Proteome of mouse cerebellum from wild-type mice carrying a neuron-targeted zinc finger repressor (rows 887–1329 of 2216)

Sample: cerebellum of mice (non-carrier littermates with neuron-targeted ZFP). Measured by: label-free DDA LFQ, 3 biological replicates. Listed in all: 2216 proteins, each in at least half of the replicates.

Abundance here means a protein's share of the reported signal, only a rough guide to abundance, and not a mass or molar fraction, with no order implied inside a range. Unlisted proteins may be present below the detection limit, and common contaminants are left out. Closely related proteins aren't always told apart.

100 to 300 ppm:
- Abhd16a
- Abi1
- Ablim1
- Ablim2
- Acaa2
- Aco1
- Acsf2
- Acyp1
- Adsl
- Adss1
- Adss2
- Afg3l2
- Ak3
- Akr1b1
- Alad
- Aldh3a2
- Aldh4a1
- Aldh9a1
- Anxa7
- Ap3s1
- Apex1
- Appl1
- Arfgap1
- Arl8a
- Arl8b
- Armc1
- Aspa
- Atic
- Atl1
- Atl2
- Atp6v1g1
- Atp8a1
- Bcat1
- Blmh
- Bphl
- C1qbp
- Cacnb4
- Cacybp
- Caskin1
- Ccar2
- Cdc37
- Cdh2
- Cds2
- Cep76
- Chchd6
- Chl1
- Chmp4b
- Cmpk1
- Cndp2
- Cntfr
- Cntnap2
- Copa
- Copb2
- Cops2
- Cops3
- Cops4
- Cops7a
- Cox7c
- Cryab
- Csnk2b
- Ctsb
- Cul3
- Cyb5b
- Cyb5r1
- Dao
- Dbn1
- Dcps
- Ddb1
- Ddx1
- Ddx17
- Ddx3x/D1Pas1
- Dgkg
- Dhrs1
- Dhx15
- Dlg1
- Dmxl2
- Dnaja1
- Dnaja2
- Dock9
- Dync1li2
- Dynlrb1
- Eef1b
- Eef1d
- Eef1e1
- Efr3b
- Egr1
- Ehd3
- Eif1ax
- Eif2s3x
- Eif3a
- Eif3c
- Eif3l
- Eif4g1
- Elavl4
- Elob
- Epb41
- Epb41l2
- Epm2aip1
- Erlin2
- Erp44
- Esd
- Fabp7
- Farsa
- Fbl
- Fbxo2
- Fis1
- Flot1
- Flot2
- Frrs1l
- Fth1
- Fyn
- G3bp2
- Gabarapl2
- Gabbr2
- Gars1
- Gart
- Gas7
- Glod4
- Glrx
- Glrx3
- Gmfb
- Gna13
- Gnal
- Gnb5
- Gnl1
- Gprin1
- Grhpr
- Grid2ip
- H1-1
- Hadh
- Hibadh
- Hibch
- Hnrnpab
- Hnrnpf
- Hnrnpll
- Hprt1
- Hsd17b10
- Hsd17b12
- Hsd17b4
- Hsph1
- Iars2
- Idh1
- Ilf3
- Itpka
- Kars1
- Kbtbd11
- Kcnc3
- Kcnd2
- Kcnj10
- Khdrbs1
- Khsrp
- Kiaa0513
- Kif21a
- Kif2a
- Kif5b
- Klc1
- Kras
- L1cam
- Lancl1
- Lap3
- Lgalsl
- Lgi1
- Lgi3
- Llgl1
- Lrpprc
- Luc7l
- Lypla2
- Maoa
- Map2k4
- Mapre1
- Me1
- Me2
- Mff
- Mgst3
- Micos13
- Mlf2
- Mpc1
- Mpc2
- Mpp2
- Mtarc2
- Mtch1
- Mtdh
- Mtpn
- Myl12b
- Myo6
- Nae1
- Nap1l4
- Napg
- Ndrg1
- Ndufb2
- Nebl
- Nedd8
- Nherf1
- Nop56
- Nrcam
- Nrxn1
- Nudc
- Nutf2
- Oat
- Ogt
- Ola1
- Pa2g4
- Paics
- Pank4
- Pcca
- Pcp2
- Pcsk1n
- Pdap1
- Pdcd6
- Pdcd6ip
- Pdia4
- Pfkl
- Pgd
- Pgp
- Pip4k2b
- Plekhd1
- Plpp3
- Pls3
- Ppa1
- Ppm1a
- Ppm1h
- Ppp1r1b
- Ppp2r2a
- Ppp2r5e
- Ppp3cb
- Ppp5c
- Prkaca
- Prkar1a
- Prkar2a
- Prnp
- Prpf19
- Prpf8
- Prps1
- Psat1
- Psma2
- Psma6
- Psmb2
- Psmb7
- Psmc2
- Psmc5
- Psmd13
- Ptbp2
- Ptpmt1
- Purb
- Pzp
- Rab18
- Rab5a
- Rab5b
- Rab5c
- Rab6a
- Rad23b
- Ranbp1
- Rbm39
- Rdx
- Rgs7
- Rmdn3
- Rpl11
- Rpl12
- Rps15a
- Rps28
- Rps6ka1
- Rtcb
- RTRAF
- Sbf1
- Scp2
- Septin2
- Serpina1c/Serpina1a
- Sfxn1
- Sgip1
- Sh3bgrl3
- Slc12a2
- Slc16a1
- Slc25a18
- Slc2a1
- Slc6a9
- Smap2
- Sms
- Sncg
- Snrpa
- Snx12
- Snx27
- Srcin1
- Srpk2
- Srrm2
- Srsf4
- Srsf7
- Stx12
- Stxbp3
- Syngr3
- Synpr
- Syt12
- Tbc1d10b
- Timm10
- Timm13
- Tmem163
- Tmod2
- Tmx2
- Tmx3
- Tollip
- Tpp2
- Trim28
- Ttyh1
- Txnl1
- U2af1
- Uba2
- Ube2d3
- Ube2m
- Ubqln2
- Ubtf
- Vars1
- Vcl
- Vps26b
- Vps29
- Yars1
- Znf771

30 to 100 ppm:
- Abhd12
- Acad9
- Actr1a
- Agk
- Alg2
- Ampd2
- Anln
- Ap1g1
- Apmap
- Arhgap26
- Arhgef7
- Arpc5l
- Atad1
- Atxn10
- Baiap2
- Blvra
- Cadps2
- Chchd2
- Chd4
- Chn2
- Clec2l
- Clvs1
- Creld1
- Csde1
- Ctnnd2
- Cyb5a
- Dagla
- Ddx6
- Decr1
- Dek
- Dtd1
- Dtna
- Ermn
- Farsb
- Fdps
- Fkbp3
- Fkbp8
- Gabrb2/Gabrb1
- Gmps
- Gnas
- Gng5
- Gpx4
- Gria1
- Gria4
- Hacd3
- Hars1
- Hgs
- Hint2
- Hmox2
- Hnrnpdl
- Homer1
- Huwe1
- Ilvbl
- Inpp1
- Ipo5
- Ipo7
- Itsn1
- Kcna1/Kcna3
- Lin7c
- Lonp1
- Lrp1
- Lrrc57
- Maob
- Map7d1
- Mapk3
- Mecr
- Mmut
- Mpi
- Mtcl3
- Mtor
- Myh14
- Myo18a
- Myo1d
- Nlgn2
- Nmt1
- Nop58
- Nos1
- Nptx1
- Nudt3
- Pccb
- Pdia6
- Pdk2
- Pfas
- Pitpnm1
- Psma3
- Psma5
- Psmd1
- Psmd6
- Raly
- Rnh1
- Rpn1
- Ruvbl1
- Samm50
- Scn8a
- Serpina3k
- Serpinb1a
- Serpinb6
- Set
- Sf3b3
- Sh3gl1
- Shisa6
- Slc25a1
- Slc6a17
- Slc9a1
- Snd1
- Snrnp200
- Snrpd3
- Snta1
- Snx3
- Srgap2
- Sri
- Tars1
- Tbca
- Thrap3
- Timm44
- Tmem11
- Tmem65
- Tpm4
- Trim3
- Tsn
- Twf1
- Uba3
- Ubxn6
- Uso1
- Usp9x
- Wars1
- Xpnpep1
- Xpo1